**Lung versus liver: crosslinked nuclear lysate proteins in mouse at ZT7 [1-254 of 4576]**

Lung and liver were taken from C57BL/6N mice at ZT7, seven hours after lights-on. They were crosslinked with formaldehyde, and nuclei were isolated, lysed and sonicated to make input material for chromatin immunoprecipitation of CLOCK and BMAL1.

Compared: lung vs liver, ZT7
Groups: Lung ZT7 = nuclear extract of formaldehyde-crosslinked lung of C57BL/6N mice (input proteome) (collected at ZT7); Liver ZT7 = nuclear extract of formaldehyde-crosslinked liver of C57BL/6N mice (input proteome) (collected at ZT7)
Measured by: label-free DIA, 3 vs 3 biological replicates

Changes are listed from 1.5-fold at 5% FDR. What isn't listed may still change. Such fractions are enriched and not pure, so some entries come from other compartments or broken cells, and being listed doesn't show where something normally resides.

Of 6916 proteins tested, 2358 were higher and 2218 lower in “Lung ZT7” than in “Liver ZT7”.

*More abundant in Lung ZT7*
Gene,Protein,Fold,Consistent replicates,q
Scgb1a1,Uteroglobin,1200-fold,3/3,5e-06
Cbr2,Carbonyl reductase [NADPH] 2,500-fold,3/3,1e-05
Cav2,Caveolin-2,310-fold,3/3,8e-07
Thbd,Thrombomodulin,290-fold,3/3,8e-07
Cav1,Caveolin-1,220-fold,3/3,5e-07
Ehd2,EH domain-containing protein 2,180-fold,3/3,4e-07
Clic3,Chloride intracellular channel protein 3,150-fold,3/3,0.0002
Anxa3,Annexin A3,150-fold,3/3,7e-07
Itga8,Integrin alpha-8,150-fold,3/3,3e-05
Itga3,Integrin alpha-3,140-fold,3/3,2e-06
Cavin1,Caveolae-associated protein 1,130-fold,3/3,4e-07
Myof,Myoferlin,120-fold,3/3,1e-05
Pdlim2,PDZ and LIM domain protein 2,110-fold,3/3,2e-06
Cavin2,Caveolae-associated protein 2,87-fold,3/3,4e-07
Anxa1,Annexin A1,87-fold,3/3,3e-06
Ogn,Mimecan,81-fold,3/3,2e-06
Entpd1,Ectonucleoside triphosphate diphosphohydrolase 1,80-fold,3/3,1e-06
Postn,Periostin,78-fold,3/3,1e-06
Icam1,Intercellular adhesion molecule 1,75-fold,3/3,1e-05
Gyg1,Glycogenin-1,73-fold,3/3,1e-06
Gp5,Platelet glycoprotein V,72-fold,3/3,1e-06
Fmo2,Dimethylaniline monooxygenase [N-oxide-forming] 2,72-fold,3/3,1e-05
S100a6,Protein S100-A6,67-fold,3/3,5e-06
Agrn,Agrin,67-fold,3/3,7e-07
Ahnak,AHNAK nucleoprotein (desmoyokin),59-fold,3/3,2e-06
Tmsb4x/Tmsb10,Thymosin beta-4,58-fold,3/3,0.0005
Dpysl2,Dihydropyrimidinase-related protein 2,57-fold,3/3,4e-07
S100a11,Protein S100-A11,55-fold,3/3,2e-06
Cd36,Platelet glycoprotein 4,55-fold,3/3,1e-06
Fbln5,Fibulin-5,54-fold,3/3,2e-06
Tagln2,Transgelin-2,54-fold,3/3,4e-07
Cryab,Alpha-crystallin B chain,51-fold,3/3,0.0003
Ehd4,EH domain-containing protein 4,48-fold,3/3,4e-07
Anxa2,Annexin A2,47-fold,3/3,5e-06
Mme,Neprilysin,45-fold,3/3,4e-05
Anxa5,Annexin A5,45-fold,3/3,4e-07
Mcam,Cell surface glycoprotein MUC18,44-fold,3/3,5e-06
Ahnak2,AHNAK nucleoprotein 2,44-fold,3/3,2e-06
Nid1,Nidogen-1,40-fold,3/3,2e-06
Podxl,Podocalyxin,39-fold,3/3,3e-06
Serpinb6b,NK13,38-fold,3/3,2e-06
Pakap,PALM2-AKAP2 fusion protein,38-fold,3/3,5e-07
Efemp1,EGF-containing fibulin-like extracellular matrix protein 1,36-fold,3/3,5e-06
S100a10,Protein S100-A10,35-fold,3/3,1e-06
Serpinb9,Leukocyte elastase inhibitor,34-fold,3/3,8e-07
Itga2b,Integrin alpha-IIb,34-fold,3/3,3e-06
Cavin3,Caveolae-associated protein 3,34-fold,3/3,2e-06
Ppbp,Chemokine subfamily B Cys-X-Cys,34-fold,3/3,8e-07
Cd151,CD151 antigen,34-fold,3/3,8e-06
Hspa12b,Heat shock 70 kDa protein 12B,34-fold,3/3,4e-07
Fhl1,Four and a half LIM domains protein 1,33-fold,3/3,4e-07
Akap12,A-kinase anchor protein 12,33-fold,3/3,7e-07
Thbs1,Thrombospondin-1,33-fold,3/3,2e-06
Cd44,CD44 antigen,33-fold,3/3,5e-07
Plek,Pleckstrin,32-fold,3/3,4e-07
Fabp4,"Fatty acid-binding protein, adipocyte",31-fold,3/3,5e-06
Ezr,Ezrin,31-fold,3/3,4e-07
Gpihbp1,Glycosylphosphatidylinositol-anchored high density lipoprotein-binding protein 1,31-fold,3/3,8e-07
Itgb3,Integrin beta-3,31-fold,3/3,8e-07
Klc3,Kinesin light chain 3,31-fold,3/3,7e-05
Myadm,Myeloid-associated differentiation marker,31-fold,3/3,4e-05
Src,Proto-oncogene tyrosine-protein kinase Src,30-fold,3/3,0.0001
Myh14,Myosin-14,30-fold,3/3,4e-07

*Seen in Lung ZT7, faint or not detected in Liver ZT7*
Gene,Protein,Replicates detected
Clic5,Chloride intracellular channel protein 5,3/3
Sftpb,Pulmonary surfactant-associated protein B,3/3
Akap5,A-kinase anchor protein 5,3/3
Ca4,Carbonic anhydrase 4,3/3
Mfap2,Microfibrillar-associated protein 2,3/3
Tppp3,Tubulin polymerization-promoting protein family member 3,3/3
Nebl,LIM zinc-binding domain-containing Nebulette,3/3
Lyz2,Lysozyme C-2,3/3
Mfap4,Microfibril-associated glycoprotein 4,3/3
Plxdc2,Plexin domain-containing protein 2,3/3
Bcat2,"Branched-chain-amino-acid aminotransferase, mitochondrial",3/3
Spic,Transcription factor Spi-C,3/3
Tmod1,Tropomodulin-1,3/3
Limch1,LIM and calponin homology domains-containing protein 1,3/3
Ly6c1,Lymphocyte antigen 6C1,3/3
Aldh3b1,Aldehyde dehydrogenase family 3 member B1,3/3
Cldn18,Claudin-18,3/3
Unc80,Protein unc-80 homolog,3/3
Scn7a,Sodium channel protein type 7 subunit alpha,3/3
Mbp,Myelin basic protein,3/3
Mpp2,MAGUK p55 subfamily member 2,3/3
Myl7,"Myosin regulatory light chain 2, atrial isoform",3/3
Cd34,Hematopoietic progenitor cell antigen CD34,3/3
Ramp2,Receptor activity-modifying protein 2,3/3
Sftpd,Pulmonary surfactant-associated protein D,3/3
Emp2,Epithelial membrane protein 2,3/3
Tnnt3,"Troponin T, fast skeletal muscle",3/3
Ace,Angiotensin-converting enzyme,3/3
Muc1,Mucin-1,3/3
Spon1,Spondin-1,3/3
Tmem119,Transmembrane protein 119,3/3
Nkx2-1,Homeobox protein Nkx-2.1,3/3
Lxn,Latexin,3/3
Lyz1,Lysozyme C-1,3/3
Tnnt2,"Troponin T, cardiac muscle",3/3
Lpcat1,Lysophosphatidylcholine acyltransferase 1,3/3
Gnao1,Guanine nucleotide-binding protein G(o) subunit alpha,3/3
Lrrc23,Leucine-rich repeat-containing protein 23,3/3
Lamp3,Lysosome-associated membrane glycoprotein 3,3/3
Lamb3,Laminin subunit beta-3,3/3
Sftpc,Surfactant protein C,3/3
Impdh1,Inosine-5'-monophosphate dehydrogenase 1,3/3
Cxcl15,C-X-C motif chemokine 15,3/3
Slc34a1,Sodium-dependent phosphate transport protein 2A,3/3
Samd4a,Protein Smaug homolog 1,3/3
Sh3bgrl3,SH3 domain-binding glutamic acid-rich-like protein 3,3/3
Acvrl1,Activin receptor type-1-like,3/3
Tmod2,Tropomodulin-2,3/3
Acss1,"Acetyl-coenzyme A synthetase 2-like, mitochondrial",3/3
Ltbp2,Latent-transforming growth factor beta-binding protein 2,3/3
Tacstd2,Tumor-associated calcium signal transducer 2,3/3
P4ha2,Prolyl 4-hydroxylase subunit alpha-2,3/3
Gltp,Glycolipid transfer protein,3/3
Hoxa5,Homeobox protein Hox-A5,3/3
Thy1,Thy-1 membrane glycoprotein,3/3
Mfap5,Microfibrillar-associated protein 5,3/3
Olfml3,Olfactomedin-like protein 3,3/3
Retnlg,Resistin-like gamma,3/3
Adh7,All-trans-retinol dehydrogenase [NAD(+)] ADH7,3/3
Erbb2,Receptor tyrosine-protein kinase erbB-2,3/3
Sfn,14-3-3 protein sigma,3/3
Trim16,Tripartite motif-containing protein 16,3/3
Misp3,MISP family member 3,3/3
Afap1l1,Actin filament-associated protein 1-like 1,3/3

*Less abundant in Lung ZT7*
Gene,Protein name,Fold,Consistent replicates,q
Cps1,"Carbamoyl-phosphate synthase [ammonia], mitochondrial",390-fold,3/3,1e-06
Bhmt,Betaine--homocysteine S-methyltransferase 1,310-fold,2/2,0.0001
Ass1,Argininosuccinate synthase,250-fold,3/3,4e-07
Otc,"Ornithine transcarbamylase, mitochondrial",250-fold,3/3,4e-07
Gnmt,Glycine N-methyltransferase,230-fold,2/2,4e-06
Cyp2e1,Cytochrome P450 2E1,190-fold,3/3,4e-07
Aldob,Fructose-bisphosphate aldolase B,170-fold,2/2,3e-06
Hmgcs2,"Hydroxymethylglutaryl-CoA synthase, mitochondrial",150-fold,3/3,2e-06
Ephx2,Bifunctional epoxide hydrolase 2,140-fold,3/3,7e-07
Sardh,"Sarcosine dehydrogenase, mitochondrial",140-fold,3/3,4e-07
Arg1,Arginase-1,120-fold,3/3,4e-06
Pecr,Peroxisomal trans-2-enoyl-CoA reductase,110-fold,3/3,4e-07
Ehhadh,Peroxisomal bifunctional enzyme,100-fold,3/3,8e-07
Akr1c6,Estradiol 17 beta-dehydrogenase 5,93-fold,3/3,3e-05
Bdh1,"D-beta-hydroxybutyrate dehydrogenase, mitochondrial",92-fold,3/3,4e-07
Fabp1,"Fatty acid-binding protein, liver",91-fold,3/3,2e-06
Mat1a,S-adenosylmethionine synthase isoform type-1,87-fold,3/3,2e-06
Decr2,"Peroxisomal 2,4-dienoyl-CoA reductase [(3E)-enoyl-CoA-producing]",84-fold,3/3,4e-07
Urah,5-hydroxyisourate hydrolase,83-fold,3/3,4e-07
Hacl1,2-hydroxyacyl-CoA lyase 1,81-fold,3/3,5e-07
Phyh,"Phytanoyl-CoA dioxygenase, peroxisomal",80-fold,3/3,1e-06
Acox2,Peroxisomal acyl-coenzyme A oxidase 2,67-fold,3/3,4e-07
Fan1,Fanconi-associated nuclease 1,66-fold,3/3,4e-07
Nudt7,Peroxisomal coenzyme A diphosphatase NUDT7,61-fold,3/3,2e-05
Aass,"Alpha-aminoadipic semialdehyde synthase, mitochondrial",57-fold,3/3,1e-05
A1cf,APOBEC1 complementation factor,53-fold,3/3,8e-07
Ldhd,"Probable D-lactate dehydrogenase, mitochondrial",50-fold,3/3,4e-07
Sult1a1,Sulfotransferase 1A1,48-fold,3/3,3e-06
Akr1c19,"Aldo-keto reductase family 1, member C19",48-fold,3/3,4e-06
Tkfc,Triokinase/FMN cyclase,48-fold,3/3,2e-05
Glyctk,Glycerate kinase,45-fold,2/2,1e-06
Gys2,"Glycogen [starch] synthase, liver",44-fold,3/3,1e-05
Ugt2b1,UDP-glucuronosyltransferase,43-fold,3/3,5e-07
Acad11,Acyl-CoA dehydrogenase family member 11,43-fold,3/3,8e-07
Coq8a,"Atypical kinase COQ8A, mitochondrial",39-fold,3/3,2e-06
Glul,Glutamine synthetase,38-fold,3/3,4e-07
Aldh1b1,"Aldehyde dehydrogenase X, mitochondrial",37-fold,3/3,5e-07
Sptbn2,Spectrin beta chain,35-fold,3/3,8e-07
Acsm1,"Acyl-coenzyme A synthetase ACSM1, mitochondrial",33-fold,3/3,4e-06
Iqgap2,Ras GTPase-activating-like protein IQGAP2,33-fold,3/3,2e-06
Cyp2a4,Cytochrome P450 2A4,33-fold,3/3,1e-05
Pygl,"Glycogen phosphorylase, liver form",29-fold,3/3,5e-07
Acox1,Peroxisomal acyl-coenzyme A oxidase 1,28-fold,3/3,4e-07
Chdh,"Choline dehydrogenase, mitochondrial",27-fold,3/3,1e-06
Mttp,Microsomal triglyceride transfer protein large subunit,27-fold,3/3,9e-05
Fmo5,Flavin-containing monooxygenase 5,26-fold,3/3,8e-07
Hoga1,"4-hydroxy-2-oxoglutarate aldolase, mitochondrial",25-fold,2/2,3e-06
Adamts1,A disintegrin and metalloproteinase with thrombospondin motifs 1,25-fold,2/2,4e-05
Gas6,Growth arrest-specific protein 6,25-fold,3/3,0.0003
Papss2,Bifunctional 3'-phosphoadenosine 5'-phosphosulfate synthase 2,24-fold,3/3,6e-06
Cyp2c54,Cytochrome P450 2C54,23-fold,2/2,0.0002
Gcdh,"Glutaryl-CoA dehydrogenase, mitochondrial",23-fold,3/3,2e-06
Cyp2c23,Cytochrome P450 2C44,23-fold,2/2,0.03
Xylb,Xylulose kinase,23-fold,3/3,3e-06
Agl,Glycogen debranching enzyme,22-fold,3/3,1e-05
Cluh,Clustered mitochondria protein homolog,22-fold,3/3,5e-07
Akr1c13,Aldo-keto reductase family 1 member C13,21-fold,3/3,1e-06
Cth,Cystathionine gamma-lyase,21-fold,3/3,2e-05
Sc5d,Lathosterol oxidase,21-fold,3/3,4e-06
Cyp27a1,"Sterol 26-hydroxylase, mitochondrial",21-fold,3/3,2e-06
Ahcy,Adenosylhomocysteinase,20-fold,3/3,5e-06
Amdhd1,Probable imidazolonepropionase,20-fold,3/3,1e-06
Aldh1l1,Cytosolic 10-formyltetrahydrofolate dehydrogenase,19-fold,3/3,1e-06

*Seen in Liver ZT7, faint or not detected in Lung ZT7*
Symbol,Protein,Replicates detected
Pah,Phenylalanine-4-hydroxylase,3/3
Asgr1,Asialoglycoprotein receptor 1,3/3
Aadac,Arylacetamide deacetylase,3/3
Rdh7,Retinol dehydrogenase 7,3/3
Cyp2c37,Cytochrome P450 2C37,3/3
Glyat,Glycine N-acyltransferase,3/3
Ugt2a3,UDP-glucuronosyltransferase 2A3,3/3
Ugt2b34,UDP-glucuronosyltransferase,3/3
Ftcd,Formimidoyltransferase-cyclodeaminase,3/3
Ugt2b17,UDP-glucuronosyltransferase 2B17,3/3
Hsd17b13,17-beta-hydroxysteroid dehydrogenase 13,3/3
Gckr,Glucokinase regulatory protein,3/3
Cyp2c50,Cytochrome P450 2C50,3/3
Sult2a8,Sulfotransferase 2A8,3/3
Agmat,"Guanidino acid hydrolase, mitochondrial",3/3
Akr1d1,Aldo-keto reductase family 1 member D1,3/3
Hgd,"Homogentisate 1,2-dioxygenase",3/3
Mup2,Major urinary protein 2,3/3
Ugt3a2,UDP-glucuronosyltransferase 3A2,3/3
Hao1,2-Hydroxyacid oxidase 1,3/3
Acat3,Acetyl-Coenzyme A acetyltransferase 3,3/3
Ugt2b36,UDP-glucuronosyltransferase,3/3
Asgr2,Asialoglycoprotein receptor 2,3/3
Sds,L-serine dehydratase/L-threonine deaminase,3/3
Nat8f2,N-acetyltransferase family 8 member 2,3/3
Acsm5,"Acyl-coenzyme A synthetase ACSM5, mitochondrial",3/3
Nat8f1,"Isoform of Q9JIZ0, N-acetyltransferase 8 (GCN5-related) family member 1",3/3
Gjb1,Gap junction beta-1 protein,3/3
Ttc36,Tetratricopeptide repeat protein 36,3/3
Cyp2c38,Cytochrome P450 2C38,3/3
Ugt1a9,UDP-glucuronosyltransferase 1A9,3/3
Rgn,Regucalcin,3/3
Hal,Histidine ammonia-lyase,3/3
Mtarc1,Mitochondrial amidoxime-reducing component 1,3/3
Mup18/Mup6/Mup11,Major urinary protein 18,3/3
Fbp1,"Fructose-1,6-bisphosphatase 1",3/3
Gldc,"Glycine dehydrogenase (decarboxylating), mitochondrial",3/3
Gm4952,Glycine N-acyltransferase-like protein,3/3
Akr1c18,Aldo-keto reductase family 1 member C18,3/3
Abcc2,ATP-binding cassette sub-family C member 2,3/3
Hsd3b1,3 beta-hydroxysteroid dehydrogenase/Delta 5-->4-isomerase type 1,3/3
Cyp8b1,7-alpha-hydroxycholest-4-en-3-one 12-alpha-hydroxylase,3/3
Cyp3a11,Cytochrome P450 3A11,3/3
Cyp2j5,Cytochrome P450 2J5,3/3
Urad,2-oxo-4-hydroxy-4-carboxy-5-ureidoimidazoline decarboxylase,3/3
Agxt2,"Alanine--glyoxylate aminotransferase 2, mitochondrial",3/3
Apol9b,Apolipoprotein L 9b,3/3
Clec4f,C-type lectin domain family 4 member F,3/3
Cyp2c67,"Cytochrome P450, family 2, subfamily c, polypeptide 67",3/3
Sult2a1,Sulfotransferase 2A1,3/3
Man2b2,Epididymis-specific alpha-mannosidase,3/3
Slc2a2,"Solute carrier family 2, facilitated glucose transporter member 2",3/3
Adh4,All-trans-retinol dehydrogenase [NAD(+)] ADH4,3/3
Tdo2,"Tryptophan 2,3-dioxygenase",3/3
Afmid,Kynurenine formamidase,3/3
Hsd17b6,17-beta-hydroxysteroid dehydrogenase type 6,3/3
Hsd3b3,3 beta-hydroxysteroid dehydrogenase/Delta 5-->4-isomerase type 3,3/3
G6pc1,Glucose-6-phosphatase catalytic subunit 1,3/3
Hnf4a,Hepatocyte nuclear factor 4-alpha,3/3
Soat2,Sterol O-acyltransferase 2,3/3
Slc22a26,"Isoform of Q91WJ2, Solute carrier family 22 (organic cation transporter), member 26",3/3
Cyp3a44,Cytochrome P450 3A,3/3
Paqr9,Membrane progesterone receptor epsilon,3/3
Pxmp2,Peroxisomal membrane protein 2,3/3

The lung side is rich in club-cell uteroglobin, surfactant protein B, endothelial thrombomodulin and carbonic anhydrase 4, and caveolae proteins. Platelet glycoprotein V (Gp5) comes from the blood and platelets the lung holds. The liver side is dominated by urea-cycle and peroxisomal fatty-acid oxidation enzymes, which fits the lower peroxisomal content of lung.